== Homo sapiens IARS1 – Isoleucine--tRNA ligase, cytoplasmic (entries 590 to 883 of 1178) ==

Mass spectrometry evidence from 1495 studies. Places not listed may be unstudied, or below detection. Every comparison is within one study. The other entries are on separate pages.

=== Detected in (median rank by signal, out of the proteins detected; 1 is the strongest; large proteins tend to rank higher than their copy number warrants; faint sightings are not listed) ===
  endometrium [no. 740 of 4000 (1 study)]
  pancreatic stellate cells [no. 620 of 2800 (2 studies, 510 to 730)]
  intestinal organoid monolayers (Homo sapiens with microbial community) [no. 950 of 6300 (1 study)]
  NCI-H2030 cells [no. 900 of 5600 (2 studies, 760 to 1000)]
  hTERT-BJ-5ta fibroblasts [no. 580 of 2300 (1 study)]
  CD4+ T cells [no. 870 of 5200 (4 studies, 400 to 1000)]
  NBL-S cells [no. 750 of 3900 (1 study)]
  SK-N-SH cells (Homo sapiens with Severe acute respiratory syndrome coronavirus 2) [no. 830 of 4600 (1 study)]
  AC16 cells (Homo sapiens with Severe acute respiratory syndrome coronavirus 2) [no. 810 of 4400 (1 study)]
  LPS141 cells [no. 1000 of 6600 (1 study)]
  premotor cortex [no. 750 of 3700 (1 study)]
  BPH1 cells [no. 490 of 1600 (1 study)]
  craniopharyngioma [no. 740 of 3600 (1 study)]
  myotubes [no. 630 of 2500 (3 studies, 320 to 940)]
  cardiac organoids [no. 910 of 5200 (2 studies, 860 to 950)]
  pelvis bone marrow [no. 930 of 5500 (1 study)]
  LGG275 astrocytoma cells [no. 920 of 5300 (1 study)]
  thymus [no. 700 of 3100 (1 study)]
  C3A cells [no. 740 of 3400 (1 study)]
  cortical neurons [no. 590 of 2200 (1 study)]
  QH cells [no. 760 of 3500 (1 study)]
  mobilized peripheral blood CD34+ cells [no. 1200 of 8300 (1 study)]
  MD55A3 cells [no. 1100 of 7700 (1 study)]
  intestine [no. 660 of 2600 (1 study)]
  Hs68 cells [no. 440 of 1200 (1 study)]
  pelvis [no. 960 of 5400 (1 study)]
  transplanted colon organoids [no. 890 of 4700 (1 study)]
  glioblastoma tumor [no. 730 of 3100 (1 study)]
  iPSC-derived neural stem cells [no. 510 of 1500 (1 study)]
  SiHa cells [no. 500 of 1400 (1 study)]
  iris [no. 690 of 2800 (1 study)]
  hepatocyte-like cells [no. 750 of 3300 (1 study)]
  SNU-475 cells [no. 420 of 1000 (1 study)]
  pancreatic tumor [no. 940 of 5100 (4 studies, 530 to 1300)]
  low-grade serous ovarian carcinoma cell lines [no. 980 of 5500 (1 study)]
  thyroid gland [no. 860 of 4100 (2 studies, 800 to 910)]
  lung [no. 850 of 4000 (8 studies, middle half 560 to 1700)]
  kidney tubules [no. 940 of 5000 (1 study)]
  epidermis [no. 610 of 2100 (4 studies, 590 to 640)]
  LX-2 cells [no. 1100 of 7300 (2 studies, 780 to 1500)]
  kidney [no. 870 of 4200 (4 studies, 380 to 1400)]
  kidney cortex [no. 920 of 4600 (2 studies, 700 to 1100)]
  heart left ventricle [no. 1000 of 5500 (3 studies, 550 to 1700)]
  tonsil [no. 810 of 3600 (2 studies, 310 to 1300)]
  brainstem organoids [no. 740 of 3000 (1 study)]
  luminal progenitor cells [no. 1000 of 5800 (1 study)]
  SCC-25 cells [no. 770 of 3300 (1 study)]
  OVCAR-3 cells [no. 1200 of 7300 (3 studies, 490 to 1500)]
  intrahepatic cholangiocarcinoma cell lines [no. 710 of 2700 (1 study)]
  coronary artery endothelial cells [no. 860 of 3900 (4 studies, 510 to 1700)]
  cardiac fibroblasts [no. 780 of 3200 (2 studies, 260 to 1300)]
  143B cells [no. 930 of 4500 (1 study)]
  CD4+ CAR-T cells [no. 990 of 5100 (1 study)]
  pancreatic stroma [no. 620 of 2000 (1 study)]
  metastatic pancreatic ductal adenocarcinoma tumor [no. 1200 of 7000 (1 study)]
  perirhinal cortex [no. 980 of 4900 (1 study)]
  colon mucosa [no. 850 of 3700 (4 studies, 780 to 1000)]
  ileum [no. 830 of 3500 (1 study)]
  HGEK-16 gingival keratinocytes (Homo sapiens with Aggregatibacter actinomycetemcomitans) [no. 810 of 3300 (1 study)]
  circulating osteoprogenitor cells [no. 760 of 2900 (1 study)]
  HGEK-16 gingival keratinocytes (Homo sapiens with Aggregatibacter aphrophilus with Aggregatibacter actinomycetemcomitans) [no. 820 of 3300 (1 study)]
  leukemic stem/progenitor cells [no. 1300 of 7800 (1 study)]
  HGEK-16 gingival keratinocytes (Homo sapiens with Aggregatibacter aphrophilus) [no. 820 of 3300 (1 study)]
  MDA-MB-436 cells [no. 580 of 1600 (1 study)]
  intermediate monocytes [no. 920 of 4100 (1 study)]
  HMEC-1 cells [no. 840 of 3300 (1 study)]
  HGEK-16 gingival keratinocytes [no. 810 of 3100 (1 study)]
  Merkel cell carcinoma xenograft tumor (Homo sapiens with Mus musculus) [no. 1500 of 11000 (1 study)]
  breast [no. 1100 of 5900 (3 studies, 530 to 1700)]
  prostate tumor xenograft [no. 580 of 1500 (1 study)]
  epithelium overlying fibroblastic foci [no. 750 of 2500 (1 study)]
  HMC3 cells [no. 1300 of 8100 (2 studies, 820 to 1800)]
  CD3+ T cells [no. 840 of 3100 (1 study)]
  adipose-derived stem cells [no. 840 of 3100 (1 study)]
  neuroepithelial stem cells [no. 870 of 3200 (1 study)]
  NLF cells [no. 920 of 3600 (1 study)]
  articular chondrocytes [no. 1300 of 7200 (1 study)]
  microglia [no. 1300 of 7200 (1 study)]
  adrenal medulla [no. 760 of 2400 (1 study)]
  RCC4 cells [no. 1200 of 6300 (1 study)]
  prostate [no. 1100 of 4700 (2 studies, 1000 to 1100)]
  vertebra bone marrow [no. 1200 of 5400 (1 study)]
  blastocyst [no. 1200 of 5800 (1 study)]
  monocytes (Homo sapiens with Zika virus) [no. 840 of 2800 (1 study)]
  epidermis of skin equivalent [no. 960 of 3700 (1 study)]
  MDA-MB-435 cells [no. 710 of 2000 (1 study)]
  vertebra [no. 1200 of 5700 (1 study)]
  Caco-2 cells [no. 1100 of 4900 (6 studies, 400 to 1500)]
  HCC38 cells [no. 490 of 960 (1 study)]
  CA1 region of hippocampus [no. 1200 of 5300 (1 study)]
  regulatory T cells [no. 890 of 3100 (1 study)]
  temporal cortex [no. 1100 of 4800 (2 studies, 860 to 1400)]
  skin [no. 950 of 3400 (11 studies, middle half 750 to 1200)]
  teratoma [no. 940 of 3400 (1 study)]
  conventional CD4+ T cells [no. 880 of 3000 (1 study)]
  entorhinal cortex [no. 1100 of 4800 (1 study)]
  2-cell embryo [no. 1300 of 6100 (1 study)]
  primary hepatocytes [no. 1200 of 5400 (2 studies, 1100 to 1300)]
  diffuse intrinsic pontine glioma cells [no. 840 of 2600 (1 study)]
  head and neck squamous cell carcinoma tumor [no. 1600 of 9200 (1 study)]
  telencephalic organoids [no. 1300 of 5900 (1 study)]
  right atrium [no. 1200 of 5200 (2 studies, 920 to 1500)]
  1411H cells [no. 760 of 2100 (1 study)]
  bone marrow leukemic blasts [no. 780 of 2200 (1 study)]
  bone marrow [no. 1100 of 3800 (2 studies, 980 to 1100)]
  kidney organoids [no. 1100 of 3800 (2 studies, 620 to 1500)]
  epidermal keratinocytes [no. 870 of 2600 (2 studies, 830 to 910)]
  glomeruli [no. 1100 of 4000 (2 studies, 990 to 1200)]
  oocytes [no. 760 of 1900 (1 study)]
  CD8+ T cell clones [no. 930 of 2800 (1 study)]
  blood neutrophils [no. 1100 of 3800 (9 studies, middle half 600 to 1200)]
  brain [no. 1200 of 4900 (4 studies, 640 to 1700)]
  adipose tissue mast cells [no. 960 of 3000 (1 study)]
  breast cell lines [no. 860 of 2300 (1 study)]
  skin mast cells [no. 960 of 2900 (1 study)]
  cartilage chondrocytes [no. 990 of 3100 (1 study)]
  germinal vesicle oocytes [no. 1400 of 6000 (1 study)]
  liver [no. 1200 of 4700 (21 studies, middle half 950 to 1500)]
  embryo [no. 620 of 1200 (1 study)]
  gingival crevicular fluid (Homo sapiens with microbial community) [no. 890 of 2500 (1 study)]
  neurons [no. 1400 of 5800 (1 study)]
  gastric tumor tissue immune cells [no. 730 of 1600 (1 study)]
  neutrophils [no. 1000 of 3100 (4 studies, 930 to 1900)]
  pancreatic ductal adenocarcinoma xenograft (Homo sapiens with Mus musculus) [no. 960 of 2800 (1 study)]
  bile duct [no. 1200 of 4600 (1 study)]
  bronchoalveolar lavage fluid [no. 1200 of 4600 (1 study)]
  skull [no. 1200 of 4200 (2 studies, 1100 to 1300)]
  heart [no. 1200 of 4200 (3 studies, 480 to 1700)]
  skin-derived mast cells [no. 1200 of 4100 (1 study)]
  OCI cells [no. 990 of 2900 (1 study)]
  ascending colon [no. 880 of 2300 (1 study)]
  metastatic tumor [no. 850 of 2100 (1 study)]
  endometrial stromal cells [no. 660 of 1300 (1 study)]
  pancreatic tumor stroma [no. 810 of 1900 (1 study)]
  gastric tumor stroma [no. 750 of 1500 (1 study)]
  double-positive cells [no. 1500 of 5800 (1 study)]
  oral squamous cell carcinoma [no. 1300 of 4600 (1 study)]
  B cells [no. 1300 of 4900 (2 studies, 1300 to 1400)]
  amnion [no. 880 of 2100 (1 study)]
  air-liquid interface bronchial epithelial cultures (Homo sapiens with Rhinovirus C) [no. 840 of 1900 (1 study)]
  CuFi-5 cells [no. 1200 of 3700 (1 study)]
  differentiated neurons [no. 1100 of 3200 (1 study)]
  soleus muscle [no. 1300 of 4700 (2 studies, 1300 to 1400)]
  fibroblastic foci [no. 880 of 2000 (2 studies, 780 to 980)]
  stratum corneum [no. 1200 of 3500 (1 study)]
  left ventricle [no. 1400 of 5000 (5 studies, 1200 to 2100)]
  amniotic fluid cells [no. 1000 of 2700 (1 study)]
  left atrium [no. 1400 of 5300 (1 study)]
  jejunal mucosa [no. 1600 of 6400 (1 study)]
  gingiva [no. 770 of 1400 (1 study)]
  iPSC-derived midbrain dopaminergic neurons [no. 1700 of 6800 (2 studies, 980 to 2400)]
  MCF7-TR cells [no. 720 of 1300 (1 study)]
  cerebral cortex [no. 1500 of 5500 (5 studies, 890 to 2000)]
  skull bone marrow [no. 1300 of 4300 (1 study)]
  MKN45 cells [no. 1000 of 2400 (1 study)]
  substantia nigra [no. 1500 of 5000 (2 studies, 1300 to 1600)]
  induced hepatocytes [no. 1600 of 5900 (1 study)]
  sonicate fluid [no. 1100 of 2700 (1 study)]
  adipocytes [no. 1300 of 3700 (2 studies, 170 to 2400)]
  interventricular septum [no. 1500 of 5400 (1 study)]
  EBC-1 cells [no. 1500 of 5000 (2 studies, 1100 to 1900)]
  carotid atherosclerotic plaque [no. 1400 of 4400 (1 study)]
  upper respiratory tract swabs (Homo sapiens with Severe acute respiratory syndrome coronavirus 2) [no. 740 of 1200 (1 study)]
  tubulointerstitium [no. 760 of 1300 (1 study)]
  tumor interstitial fluid [no. 1000 of 2200 (1 study)]
  hepatocyte spheroids [no. 1200 of 3200 (3 studies, 1200 to 1400)]
  placenta [no. 860 of 1600 (1 study)]
  thyroid [no. 980 of 2100 (2 studies, 750 to 1200)]
  olfactory mucosa [no. 1200 of 3300 (1 study)]
  VL-17A cells [no. 1700 of 6100 (1 study)]
  dermis [no. 1100 of 2500 (2 studies, 890 to 1300)]
  HFE145 cells [no. 1100 of 2400 (1 study)]
  lung alveoli [no. 900 of 1700 (1 study)]
  NUGC-4 cells [no. 1100 of 2300 (1 study)]
  differentiated SH-SY5Y cells [no. 800 of 1300 (1 study)]
  HepaRG cells [no. 1000 of 2200 (3 studies, 550 to 1100)]
  iPSC-derived skeletal muscle cells [no. 760 of 1200 (1 study)]
  cerebellum [no. 1400 of 3700 (4 studies, 870 to 1900)]
  skeletal muscle fibers [no. 1000 of 2100 (2 studies, 890 to 1200)]
  glomerulus [no. 980 of 1800 (4 studies, 710 to 1100)]
  thoracic aorta [no. 1900 of 6800 (1 study)]
  mature scar [no. 860 of 1400 (1 study)]
  tumor-associated macrophages [no. 1600 of 4700 (2 studies, 900 to 2200)]
  oral squamous cell carcinoma tissue [no. 950 of 1700 (1 study)]
  hepatocytes [no. 1400 of 3500 (7 studies, 890 to 1900)]
  subcutaneous adipose tissue [no. 1500 of 3900 (3 studies, 850 to 2400)]
  hippocampus [no. 1500 of 4200 (3 studies, 650 to 2800)]
  IMR-32 cells [no. 1300 of 3200 (1 study)]
  meningioma [no. 1100 of 2100 (1 study)]
  white matter [no. 1700 of 5200 (2 studies, 1000 to 2400)]
  sputum [no. 1100 of 2200 (2 studies, 900 to 1400)]
  menstrual blood-derived mesenchymal stem cells [no. 870 of 1300 (1 study)]
  pancreatic ductal adenocarcinoma cells [no. 930 of 1400 (1 study)]
  alveoli [no. 920 of 1400 (1 study)]
  skeletal muscle [no. 1400 of 3100 (8 studies, middle half 1100 to 1600)]
  alveolar type 2 epithelial cells [no. 1200 of 2600 (1 study)]
  HCT-15 cells [no. 1900 of 5900 (2 studies, 580 to 3200)]
  PANC-1 and stellate cell co-culture [no. 1200 of 2200 (1 study)]
  brain organoids (Homo sapiens with Oropouche virus) [no. 1800 of 5200 (1 study)]
  frontal lobe [no. 1400 of 3000 (1 study)]
  left ventricle myocardium [no. 1300 of 2700 (2 studies)]
  monocyte-derived dendritic cells [no. 1200 of 2100 (1 study)]
  SK-MEL-239 cells [no. 1700 of 4700 (1 study)]
  monocytes [no. 1400 of 3000 (3 studies, 1200 to 1800)]
  temporal artery [no. 1700 of 4200 (1 study)]
  visceral adipose tissue [no. 1300 of 2400 (2 studies, 1000 to 1500)]
  parietal cortex [no. 1600 of 3700 (1 study)]
  muscle-tendon tissue [no. 1400 of 3000 (1 study)]
  lymph node [no. 1200 of 2000 (1 study)]
  placental villi [no. 1500 of 3200 (1 study)]
  placental villi (Homo sapiens with Zika virus) [no. 1500 of 3200 (1 study)]
  jejunal enterocytes [no. 2100 of 6200 (1 study)]
  distal colon [no. 1100 of 1600 (1 study)]
  urinary bladder [no. 1800 of 4600 (1 study)]
  occipital cortex [no. 1700 of 3800 (1 study)]
  ocular surface [no. 1100 of 1600 (1 study)]
  HCA2 fibroblasts [no. 1200 of 2000 (1 study)]
  temporal lobe [no. 1700 of 3800 (1 study)]
  PEO1 cells [no. 2200 of 6300 (1 study)]
  Huh-7 Lunet cells [no. 1500 of 2700 (1 study)]
  right ventricle myocardium [no. 1400 of 2600 (1 study)]
  platelets [no. 1700 of 3500 (3 studies, 1600 to 1900)]
  olfactory bulb [no. 1600 of 3000 (2 studies, 1500 to 1700)]
  sensorimotor cortex [no. 1600 of 3200 (1 study)]
  right atrial appendage [no. 1800 of 3900 (1 study)]
  tear fluid [no. 1600 of 3000 (3 studies, 600 to 1600)]
  LN-18 cells [no. 1400 of 2300 (1 study)]
  colon submucosa/wall [no. 1600 of 3000 (1 study)]
  blood platelets [no. 1800 of 3700 (2 studies, 1600 to 1900)]
  mitral valve [no. 1600 of 3000 (1 study)]
  rectal cancer [no. 1900 of 4000 (1 study)]
  high-grade glioma [no. 1800 of 3500 (2 studies, 1200 to 2300)]
  occipital artery [no. 1900 of 4200 (1 study)]
  meninges [no. 1600 of 2800 (2 studies, 1500 to 1700)]
  middle temporal gyrus [no. 1700 of 3200 (1 study)]
  frontal cortex [no. 1900 of 3900 (4 studies, 1300 to 2900)]
  dorsolateral prefrontal cortex [no. 1600 of 2800 (1 study)]
  pheochromocytoma cells [no. 1900 of 3600 (1 study)]
  trigeminal ganglion [no. 1500 of 2300 (1 study)]
  motor cortex [no. 1800 of 3000 (1 study)]
  uterine fluid [no. 1600 of 2400 (1 study)]
  anus [no. 1700 of 2600 (1 study)]
  myocardium [no. 1800 of 2800 (1 study)]
  medulla oblongata [no. 1900 of 2900 (1 study)]
  brainstem [no. 2200 of 4000 (1 study)]
  aortic valve [no. 2100 of 3800 (1 study)]
  blood [no. 2000 of 3400 (1 study)]
  femoral artery [no. 2300 of 3600 (1 study)]

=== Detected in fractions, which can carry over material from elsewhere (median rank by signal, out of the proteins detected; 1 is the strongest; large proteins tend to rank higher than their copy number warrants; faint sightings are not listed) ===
  HEK293T cells, microsomes [no. 47 of 6400 (1 study)]
  MDA-MB-231 cells, sheddome supernatant [no. 44 of 2100 (1 study)]
  HEK293 cells, polysome fractions 9-10 [no. 58 of 2900 (1 study)]
  K562 cells, NP-40-soluble fraction [no. 83 of 5400 (1 study)]
  HEK293 cells, soluble fraction [no. 80 of 4300 (1 study)]
  primary NK cells, extracellular vesicles [no. 51 of 1700 (1 study)]
  DiFi cells, extracellular nanoparticles [no. 53 of 1300 (1 study)]
  fibroblasts, cytosol [no. 120 of 6100 (1 study)]
  HEK293T cells, FUS droplets [no. 80 of 2400 (1 study)]
  fibroblasts, cytosol (Homo sapiens with Murine respirovirus) [no. 130 of 5900 (1 study)]
  L363 cells, cell surface [no. 90 of 3000 (1 study)]
  Huh7 cells, cytoplasm [no. 130 of 5700 (1 study)]
  MIHA cells, extracellular vesicles [no. 73 of 1800 (1 study)]
  PC-3 cells, extracellular vesicles [no. 100 of 3600 (1 study)]
  substantia nigra pars compacta, neuromelanin granules [no. 64 of 1200 (1 study)]
  iPSC-derived cortical neurons, insoluble fraction [no. 110 of 3200 (1 study)]
  ARH-77 cells, cell surface [no. 100 of 2500 (1 study)]
  MDS-L cells, nucleus [no. 110 of 2400 (1 study)]
  MHCC97L cells, extracellular vesicles [no. 94 of 1500 (1 study)]
  HCT116 cells, cytoplasm [no. 140 of 3000 (2 studies, 52 to 230)]
  HEK293 cells, polysome fractions 11-20 [no. 120 of 2300 (1 study)]
  RT4 cells, amyloid fraction [no. 100 of 1300 (1 study)]
  K562 cells, extracellular vesicles [no. 120 of 1700 (2 studies, 120 to 130)]
  KOPN-8 cells, cell surface [no. 140 of 2100 (1 study)]
  C-33 A cells, cytoplasm [no. 140 of 2300 (1 study)]
  HEK293 cells, cytosol [no. 180 of 3500 (1 study)]
  LNCaP cells, extracellular vesicles [no. 190 of 3800 (1 study)]
  HT-1197 cells, amyloid fraction [no. 120 of 1500 (1 study)]
  RPMI 8226 cells, cell surface [no. 170 of 2900 (2 studies, 160 to 180)]
  endometrial tumor, extracellular vesicles [no. 96 of 900 (1 study)]
  Jurkat cells, extracellular vesicles [no. 180 of 3100 (2 studies, 120 to 240)]
  MIA PaCa-2 cells, membranes [no. 160 of 2300 (1 study)]
  BEL-1 cells, cell surface [no. 160 of 2300 (1 study)]
  NGP cells, plasma membrane [no. 260 of 5500 (1 study)]
  MHCCLM3 cells, extracellular vesicles [no. 140 of 1500 (1 study)]
  EBV B lymphoblastoid cells, cell surface [no. 190 of 2700 (1 study)]
  SW1353 cells, ribosomes [no. 69 of 360 (1 study)]
  metastatic melanoma tissue, extracellular vesicles [no. 280 of 6000 (1 study)]
  pancreatic cancer cell lines, cell surface [no. 220 of 3600 (1 study)]
  MDA-MB-231 cells, culture medium [no. 200 of 2800 (2 studies, 150 to 250)]
  HNSCC cell lines, culture medium [no. 210 of 3000 (1 study)]
  IMR-90 cells, insoluble fraction [no. 330 of 7300 (1 study)]
  T128 cells, cell surface [no. 200 of 2800 (1 study)]
  AMO-1 cells, cell surface [no. 200 of 2600 (3 studies, 120 to 420)]
  MOLM-14 cells, extracellular vesicles [no. 210 of 2800 (1 study)]
  SUP-B15 cells, cell surface [no. 200 of 2300 (1 study)]